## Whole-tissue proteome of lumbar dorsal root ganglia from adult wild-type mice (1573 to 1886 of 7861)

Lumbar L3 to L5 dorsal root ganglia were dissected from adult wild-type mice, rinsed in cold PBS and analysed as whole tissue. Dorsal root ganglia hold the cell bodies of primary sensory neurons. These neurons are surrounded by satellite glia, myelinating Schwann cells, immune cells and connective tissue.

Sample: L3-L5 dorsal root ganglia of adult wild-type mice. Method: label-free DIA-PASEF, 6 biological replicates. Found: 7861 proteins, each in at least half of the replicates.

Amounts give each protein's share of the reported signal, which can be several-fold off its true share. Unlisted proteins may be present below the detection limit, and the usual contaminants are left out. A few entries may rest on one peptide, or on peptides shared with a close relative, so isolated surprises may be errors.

Proteolipid protein 2 (Plp2): 110 ppm; mRNA cap guanine-N(7) methyltransferase (Rnmt): 110 ppm; Kinesin-associated protein 3 (Kifap3): 110 ppm; Selenoprotein F (Selenof): 110 ppm; Alpha-synuclein (Snca/Sncb): 110 ppm; CD44 antigen (Cd44): 110 ppm; NAD(P) transhydrogenase, mitochondrial (Nnt): 110 ppm; Solute carrier family 7 member 14 (Slc7a14): 110 ppm; Ubiquitin carboxyl-terminal hydrolase 13 (Usp13): 110 ppm.
Wolframin (Wfs1): 110 ppm; 26S proteasome non-ATPase regulatory subunit 5 (Psmd5): 110 ppm; Squalene synthase (Fdft1): 110 ppm; Vacuolar protein sorting-associated protein 4B (Vps4b): 110 ppm; Glutathione peroxidase 3 (Gpx3): 110 ppm; Transgelin-2 (Tagln2/Tagln3): 110 ppm; 14 kDa phosphohistidine phosphatase (Phpt1): 110 ppm; CB1 cannabinoid receptor-interacting protein 1 (Cnrip1): 110 ppm; Afadin (Afdn): 110 ppm.
Eukaryotic translation initiation factor 6 (Eif6): 110 ppm; Purine nucleoside phosphorylase (Pnp): 110 ppm; Ribosome maturation protein SBDS (Sbds): 110 ppm; Eukaryotic peptide chain release factor subunit 1 (Etf1): 110 ppm; Mitochondrial pyruvate carrier 1 (Mpc1): 110 ppm; Protein phosphatase 1 regulatory subunit 7 (Ppp1r7): 110 ppm; Src substrate cortactin (Cttn): 110 ppm; Synaptosomal-associated protein 25 (Snap25): 110 ppm; Perilipin-3 (Plin3): 110 ppm.
CAAX prenyl protease 1 homolog (Zmpste24): 110 ppm; TSC22 domain family protein 1 (Tsc22d1): 110 ppm; AH receptor-interacting protein (Aip): 110 ppm; Ubiquitin-like protein ISG15 (Isg15): 110 ppm; Papilin (Papln): 110 ppm; Programmed cell death protein 6 (Pdcd6): 110 ppm; Cullin-9 (Cul9): 110 ppm; RuvB-like 2 (Ruvbl2): 110 ppm; Lysophospholipase D GDPD1 (Gdpd1): 110 ppm.
AP-1 complex subunit sigma-2 (Ap1s2): 110 ppm; Regulator of chromosome condensation (Rcc1): 110 ppm; Membrane-associated phosphatidylinositol transfer protein 2 (Pitpnm2): 110 ppm; Dipeptidyl peptidase 9 (Dpp9): 110 ppm; Leukocyte surface antigen CD47 (Cd47): 110 ppm; Protein sel-1 homolog 1 (Sel1l): 110 ppm; Myotrophin (Mtpn): 110 ppm; Cyclin-dependent kinase 5 (Cdk5): 110 ppm; Receptor expression-enhancing protein 2 (Reep2): 110 ppm.
Ras-related protein Rab-6B (Rab6b): 110 ppm; DnaJ homolog subfamily C member 3 (Dnajc3): 110 ppm; N-alpha-acetyltransferase 25, NatB auxiliary subunit (Naa25): 110 ppm; Endoplasmic reticulum junction formation protein lunapark (Lnpk): 110 ppm; ATP-dependent RNA helicase DHX15 (Dhx15): 110 ppm; NADH dehydrogenase [ubiquinone] 1 subunit C2 (Ndufc2): 110 ppm; NIF3-like protein 1 (Nif3l1): 110 ppm; Prolyl endopeptidase (Prep): 110 ppm; Signal peptidase complex catalytic subunit SEC11A (Sec11a): 110 ppm.
Neural cell adhesion molecule L1 (L1cam): 110 ppm; Vesicle transport through interaction with t-SNAREs homolog 1B (Vti1b): 110 ppm; Zinc finger E-box-binding homeobox 2 (Zeb2): 110 ppm; Lysosomal protective protein (Ctsa): 110 ppm; DNA repair nuclease/redox regulator APEX1 (Apex1): 110 ppm; Poly(U)-binding-splicing factor PUF60 (Puf60): 110 ppm; Vacuolar protein sorting-associated protein 26B (Vps26b): 110 ppm; Alpha-1-syntrophin (Snta1): 110 ppm; Delta(24)-sterol reductase (Dhcr24): 110 ppm.
Calcium-binding protein 39 (Cab39): 110 ppm; Protein transport protein Sec61 subunit alpha isoform 1 (Sec61a1): 110 ppm; Signal peptidase complex subunit 1 (Spcs1): 110 ppm, found in 5 of 6; Monofunctional C1-tetrahydrofolate synthase, mitochondrial (Mthfd1l): 110 ppm; Eukaryotic translation elongation factor 1 epsilon-1 (Eef1e1): 110 ppm; Crk-like protein (Crkl): 110 ppm; Sigma non-opioid intracellular receptor 1 (Sigmar1): 110 ppm; Nuclear receptor-binding protein 2 (Nrbp2): 110 ppm; Inter-alpha-trypsin inhibitor heavy chain H1 (Itih1): 110 ppm.
E3 ubiquitin-protein ligase UBR1 (Ubr1): 110 ppm; Neuron-specific calcium-binding protein hippocalcin (Hpca/Hpcal1): 110 ppm; Sequestosome-1 (Sqstm1): 110 ppm; Rab-like protein 6 (Rabl6): 110 ppm; ADP-ribosylation factor 6 (Arf6): 110 ppm; NPC intracellular cholesterol transporter 2 (Npc2): 110 ppm; Far upstream element-binding protein 1 (Fubp1): 110 ppm; E3 ubiquitin-protein ligase UBR3 (Ubr3): 110 ppm; Sideroflexin-1 (Sfxn1): 110 ppm.
Prostatic acid phosphatase (Acp3): 110 ppm; Cell surface glycoprotein MUC18 (Mcam): 110 ppm; GTP-binding protein Rheb (Rheb): 110 ppm; Dolichyl-diphosphooligosaccharide--protein glycosyltransferase subunit STT3B (Stt3b): 110 ppm; Tetratricopeptide repeat protein 1 (Ttc1): 100 ppm; Phosphatidylinositol 3,4,5-trisphosphate 3-phosphatase and dual-specificity protein phosphatase PTEN (Pten): 100 ppm; Inositol 1,4,5-trisphosphate-gated calcium channel ITPR2 (Itpr2): 100 ppm; Ubiquitin-like-conjugating enzyme ATG3 (Atg3): 100 ppm; Immediate early response gene 5 protein (Ier5): 100 ppm, found in 4 of 6.
Protein O-linked-mannose beta-1,4-N-acetylglucosaminyltransferase 2 (Pomgnt2): 100 ppm; Inactive hydroxysteroid dehydrogenase-like protein 1 (Hsdl1): 100 ppm; Guanylate-binding protein 4 (Gbp4): 100 ppm; Sodium/potassium-transporting ATPase subunit gamma (Fxyd2): 100 ppm; Methanethiol oxidase (Selenbp1): 100 ppm; Ganglioside-induced differentiation-associated protein 1-like 1 (Gdap1l1): 100 ppm; E3 ubiquitin-protein ligase CHIP (Stub1): 100 ppm; Endonuclease/exonuclease/phosphatase family domain-containing protein 1 (Eepd1): 100 ppm; Proteasome activator complex subunit 1 (Psme1): 100 ppm.
Pre-mRNA-processing-splicing factor 8 (Prpf8): 100 ppm; Epidermal growth factor receptor substrate 15 (Eps15): 100 ppm; Soga3: 100 ppm; Contactin-associated protein 1 (Cntnap1): 100 ppm; Serine/threonine-protein kinase 24 (Stk24): 100 ppm; Ankyrin-1 (Ank1): 100 ppm; Sorting nexin-2 (Snx2): 100 ppm; Complement component 1 Q subcomponent-binding protein, mitochondrial (C1qbp): 100 ppm; Carnitine O-palmitoyltransferase 2, mitochondrial (Cpt2): 100 ppm.
Alpha-N-acetylgalactosaminidase (Naga): 100 ppm; Beta-arrestin-1 (Arrb1): 100 ppm; Plexin-A1 (Plxna1): 100 ppm; Prolow-density lipoprotein receptor-related protein 1 (Lrp1): 100 ppm; Endoplasmic reticulum transmembrane helix translocase (Atp13a1): 100 ppm; ATP-dependent (S)-NAD(P)H-hydrate dehydratase (Naxd): 100 ppm; Splicing factor U2AF 65 kDa subunit (U2af2): 100 ppm; 26S proteasome non-ATPase regulatory subunit 8 (Psmd8): 100 ppm; 5'-nucleotidase (Nt5e): 100 ppm.
Lon protease homolog, mitochondrial (Lonp1): 100 ppm; Importin-5 (Ipo5): 100 ppm; Signal recognition particle 14 kDa protein (Srp14): 100 ppm; N-alpha-acetyltransferase 15, NatA auxiliary subunit (Naa15): 100 ppm; Tyrosine-protein kinase Fyn (Fyn/Yes1): 100 ppm; Trafficking regulator of GLUT4 1 (Trarg1): 100 ppm; Signal transducer and activator of transcription 1 (Stat1): 100 ppm; Protein FAM98A (Fam98a): 100 ppm; ADP-ribosylation factor-like protein 3 (Arl3): 100 ppm.
Phospholipase A-2-activating protein (Plaa): 100 ppm; La-related protein 1 (Larp1): 100 ppm; Metaxin-1 (Mtx1): 100 ppm; EARP and GARP complex-interacting protein 1 (Eipr1): 100 ppm; Ubiquitin-fold modifier 1 (Ufm1): 100 ppm; Cathepsin Z (Ctsz): 100 ppm; Cytochrome c oxidase assembly factor 3 homolog, mitochondrial (Coa3): 100 ppm; Contactin-1 (Cntn1): 100 ppm; Sec1 family domain-containing protein 1 (Scfd1): 100 ppm.
E3 ubiquitin-protein ligase synoviolin (Syvn1): 100 ppm; CD59A glycoprotein (Cd59a): 100 ppm; High mobility group protein B2 (Hmgb2): 100 ppm; Dehydrogenase/reductase SDR family member 7 (Dhrs7): 100 ppm; Actin-related protein 10 (Actr10): 100 ppm; [Pyruvate dehydrogenase (acetyl-transferring)] kinase isozyme 3, mitochondrial (Pdk3): 100 ppm; Metaxin-2 (Mtx2): 100 ppm; Protein NipSnap homolog 3B (Nipsnap3b): 100 ppm; Mitotic checkpoint protein BUB3 (Bub3): 100 ppm.
55 kDa erythrocyte membrane protein (Mpp1): 100 ppm; Signal recognition particle subunit SRP54 (Srp54): 100 ppm; Synaptophysin-like protein 1 (Sypl1): 100 ppm, found in 5 of 6; Nck-associated protein 1 (Nckap1): 100 ppm; Phytanoyl-CoA hydroxylase-interacting protein-like (Phyhipl): 100 ppm; NADH dehydrogenase [ubiquinone] iron-sulfur protein 6, mitochondrial (Ndufs6): 100 ppm; V-type proton ATPase subunit F (Atp6v1f): 100 ppm; 1-acyl-sn-glycerol-3-phosphate acyltransferase gamma (Agpat3): 100 ppm; Sorting nexin-12 (Snx12/Snx3): 100 ppm.
MICOS complex subunit Mic27 (Apool): 100 ppm; Transport and Golgi organization 2 homolog (Tango2): 100 ppm; Acetyl-coenzyme A synthetase, cytoplasmic (Acss2): 100 ppm; Serine/threonine-protein phosphatase PP1-gamma catalytic subunit (Ppp1cc): 99 ppm; NADH dehydrogenase [ubiquinone] 1 beta subcomplex subunit 4 (Ndufb4): 99 ppm; Son of sevenless homolog 2 (Sos2): 99 ppm; C-1-tetrahydrofolate synthase, cytoplasmic (Mthfd1): 99 ppm; ATP-binding cassette sub-family F member 2 (Abcf2): 99 ppm; Golgin subfamily A member 5 (Golga5): 99 ppm.
Large ribosomal subunit protein mL48 (Mrpl48): 99 ppm; Syntaxin-2 (Stx2): 99 ppm; m7GpppX diphosphatase (Dcps): 99 ppm; Tyrosine-protein phosphatase non-receptor type 11 (Ptpn11): 99 ppm; Excitatory amino acid transporter 2 (Slc1a2): 99 ppm; Abl interactor 1 (Abi1): 99 ppm; Putative phospholipase B-like 2 (Plbd2): 99 ppm; Palmitoyltransferase ZDHHC6 (Zdhhc6): 99 ppm; Biliverdin reductase A (Blvra): 99 ppm.
GTPase KRas (Kras): 99 ppm; AP2-associated protein kinase 1 (Aak1): 98 ppm; Immunoglobulin superfamily member 8 (Igsf8): 98 ppm; Adapter molecule crk (Crk): 98 ppm; Guanine nucleotide-binding protein G(I)/G(S)/G(O) subunit gamma-12 (Gng12): 98 ppm; Arf-GAP with SH3 domain, ANK repeat and PH domain-containing protein 1 (Asap1): 98 ppm; RWD domain-containing protein 1 (Rwdd1): 98 ppm; Phosphorylase b kinase regulatory subunit alpha, skeletal muscle isoform (Phka1): 98 ppm; Synapsin-1 (Syn1/Syn2): 97 ppm.
KH domain-containing RNA-binding protein QKI (Qki): 97 ppm; Eukaryotic translation initiation factor 1 (Eif1/Eif1b): 97 ppm; Inositol 1,4,5-trisphosphate-gated calcium channel ITPR3 (Itpr3): 97 ppm; Annexin A1 (Anxa1): 97 ppm; Isobutyryl-CoA dehydrogenase, mitochondrial (Acad8): 97 ppm; Chromatin target of PRMT1 protein (Chtop): 97 ppm; Eukaryotic translation initiation factor 4 gamma 2 (Eif4g2): 97 ppm; Propionyl-CoA carboxylase beta chain, mitochondrial (Pccb): 97 ppm; 5'(3')-deoxyribonucleotidase, cytosolic type (Nt5c): 97 ppm.
Diacylglycerol kinase iota (Dgki): 97 ppm; Vacuolar protein sorting-associated protein 37A (Vps37a): 97 ppm; Transmembrane 9 superfamily member 4 (Tm9sf4): 97 ppm; Thioredoxin-related transmembrane protein 1 (Tmx1): 97 ppm; Calretinin (Calb2): 96 ppm; ADP-ribosylation factor-like protein 1 (Arl1): 96 ppm; Ubiquinol-cytochrome c reductase complex assembly factor 2 (Uqcc2): 96 ppm; Novel acetylcholine receptor chaperone (Tmem35a): 96 ppm; Syntaxin-4 (Stx4): 96 ppm.
Serine/threonine-protein kinase DCLK2 (Dclk2): 96 ppm; Phosphoethanolamine/phosphocholine phosphatase (Phospho1): 96 ppm; Ras-related protein Rab-8B (Rab8b): 96 ppm; TIP41-like protein (Tiprl): 96 ppm; Eukaryotic translation initiation factor 4 gamma 3 (Eif4g3): 96 ppm; Palmitoyl-protein thioesterase ABHD10, mitochondrial (Abhd10): 96 ppm; Eukaryotic translation initiation factor 2A (Eif2a): 96 ppm; Adenosine 5'-monophosphoramidase HINT2 (Hint2): 95 ppm; Methionine aminopeptidase 2 (Metap2): 95 ppm.
Mannose-6-phosphate isomerase (Mpi): 95 ppm; Formin-like protein 2 (Fmnl2): 95 ppm; Necdin (Ndn): 95 ppm; Small glutamine-rich tetratricopeptide repeat-containing protein alpha (Sgta): 95 ppm; SPARC (Sparc): 95 ppm; Intracellular hyaluronan-binding protein 4 (Habp4): 95 ppm; Aminopeptidase N (Anpep): 95 ppm; ER membrane protein complex subunit 8 (Emc8): 95 ppm; EF-hand domain-containing protein D2 (Efhd2): 95 ppm.
Plasma membrane calcium-transporting ATPase 2 (Atp2b2): 95 ppm; Peroxisomal targeting signal 1 receptor (Pex5): 95 ppm; V-type proton ATPase 116 kDa subunit a 1 (Atp6v0a1): 95 ppm; Testican-2 (Spock2): 95 ppm; Cytospin-A (Specc1l): 94 ppm; Sorting nexin-3 (Snx3): 94 ppm; Gem-associated protein 5 (Gemin5): 94 ppm; Caveolin-2 (Cav2): 94 ppm; CD82 antigen (Cd82): 94 ppm.
Rho GTPase-activating protein 1 (Arhgap1): 94 ppm; Coagulation factor XIII A chain (F13a1): 94 ppm; Cytochrome b-c1 complex subunit 6, mitochondrial (Uqcrh): 94 ppm; Carboxymethylenebutenolidase homolog (Cmbl): 94 ppm; Inositol polyphosphate 1-phosphatase (Inpp1): 94 ppm; Splicing factor 3B subunit 1 (Sf3b1): 94 ppm; Dolichyl-diphosphooligosaccharide--protein glycosyltransferase subunit DAD1 (Dad1): 94 ppm; ERO1-like protein alpha (Ero1a): 94 ppm; THO complex subunit 7 homolog (Thoc7): 93 ppm.
Phosphatidylinositol-glycan-specific phospholipase D (Gpld1): 93 ppm; Beta-2-syntrophin (Sntb2): 93 ppm; Mitogen-activated protein kinase 10 (Mapk10/Mapk8/Mapk9): 93 ppm; Cullin-2 (Cul2): 93 ppm; ERI1 exoribonuclease 3 (Eri3): 93 ppm; Membralin (Tmem259): 93 ppm; Calcineurin B homologous protein 3 (Tesc): 93 ppm; Small nuclear ribonucleoprotein-associated protein B (Snrpb): 93 ppm; Ras-related protein Rap-2a (Rap2a/Rap2b/Rap2c): 93 ppm.
Synaptogyrin-1 (Syngr1): 93 ppm; Calpastatin (Cast): 93 ppm; Inositol polyphosphate 5-phosphatase OCRL (Ocrl): 93 ppm; UBX domain-containing protein 1 (Ubxn1): 93 ppm; E3 ubiquitin-protein ligase NEDD4-like (Nedd4l): 93 ppm; Copine-1 (Cpne1): 93 ppm; Methionine aminopeptidase 1 (Metap1): 93 ppm; AP-3 complex subunit sigma-1 (Ap3s1): 92 ppm; Endophilin-A1 (Sh3gl2): 92 ppm.
Heme-binding protein 2 (Hebp2): 92 ppm; Cell cycle control protein 50A (Tmem30a): 92 ppm; Glycogen phosphorylase, liver form (Pygl): 92 ppm; Short/branched chain specific acyl-CoA dehydrogenase, mitochondrial (Acadsb): 92 ppm; Myeloid differentiation primary response protein MyD88 (Myd88): 92 ppm; Lipid droplet-associated hydrolase (Ldah): 92 ppm; Acyl-CoA desaturase 1 (Scd1): 92 ppm; FAS-associated factor 2 (Faf2): 92 ppm; Mitochondrial import inner membrane translocase subunit TIM50 (Timm50): 92 ppm.
Coatomer subunit zeta-1 (Copz1): 91 ppm; Transformer-2 protein homolog beta (Tra2b): 91 ppm; Inactive tyrosine-protein kinase 7 (Ptk7): 91 ppm; Diphosphomevalonate decarboxylase (Mvd): 91 ppm; Putative RNA-binding protein Luc7-like 2 (Luc7l2): 91 ppm; Tumor protein D54 (Tpd52l2): 91 ppm; Serine/threonine-protein kinase OSR1 (Oxsr1): 91 ppm; VIP36-like protein (Lman2l): 91 ppm; S-adenosylmethionine synthase isoform type-2 (Mat2a): 91 ppm.
Purkinje cell protein 4-like protein 1 (Pcp4l1): 91 ppm; Myc box-dependent-interacting protein 1 (Bin1): 91 ppm; Scaffold attachment factor B1 (Safb): 91 ppm; Chondroitin sulfate proteoglycan 4 (Cspg4): 91 ppm; EPM2A-interacting protein 1 (Epm2aip1): 91 ppm; Serine palmitoyltransferase 2 (Sptlc2): 91 ppm; Beta-2-glycoprotein 1 (Apoh): 91 ppm; Cadherin-2 (Cdh2): 91 ppm; Peroxisomal acyl-coenzyme A oxidase 1 (Acox1): 91 ppm.
Unconventional myosin-Ia (Myo1a/Myo1b): 90 ppm; Glutamate carboxypeptidase 2 (Folh1): 90 ppm; Sulfotransferase 4A1 (Sult4a1): 90 ppm; Developmentally-regulated GTP-binding protein 2 (Drg2): 90 ppm; Ankyrin-2 (Ank2): 90 ppm; Tubulin-specific chaperone D (Tbcd): 90 ppm; Serine/threonine-protein kinase BRSK2 (Brsk2): 90 ppm; Lysocardiolipin acyltransferase 1 (Lclat1): 90 ppm; Histidine-rich glycoprotein (Hrg): 90 ppm.
Core histone macro-H2A.2 (Macroh2a2): 90 ppm; Single-stranded DNA-binding protein, mitochondrial (Ssbp1): 90 ppm; Importin-7 (Ipo7): 90 ppm; Phytanoyl-CoA hydroxylase-interacting protein (Phyhip/Phyhipl): 90 ppm; Transportin-1 (Tnpo1): 90 ppm; Mitochondrial dicarboxylate carrier (Slc25a10): 90 ppm; Adenine phosphoribosyltransferase (Aprt): 90 ppm; Poly(rC)-binding protein 4 (Pcbp4): 90 ppm; Nucleolar protein 56 (Nop56): 90 ppm.
Serine/arginine-rich splicing factor 5 (Srsf5): 89 ppm; 182 kDa tankyrase-1-binding protein (Tnks1bp1): 89 ppm; Complexin-2 (Cplx2): 89 ppm; GTP-binding protein Di-Ras1 (Diras1): 89 ppm; 2-methoxy-6-polyprenyl-1,4-benzoquinol methylase, mitochondrial (Coq5): 89 ppm; Protein Hook homolog 3 (Hook3): 89 ppm; Acetoacetyl-CoA synthetase (Aacs): 89 ppm; Sorting nexin-1 (Snx1): 89 ppm; DENN domain-containing protein 4B (Dennd4b): 89 ppm.
Protein phosphatase 1G (Ppm1g): 89 ppm; Proto-oncogene tyrosine-protein kinase receptor Ret (Ret): 89 ppm; NHP2-like protein 1 (Snu13): 89 ppm; WD repeat-containing protein 7 (Wdr7): 89 ppm; Emerin (Emd): 89 ppm; Tripeptidyl-peptidase 1 (Tpp1): 88 ppm; Ubiquitin-conjugating enzyme E2 D3 (Ube2d3): 88 ppm; ELAV-like protein 3 (Elavl3): 88 ppm.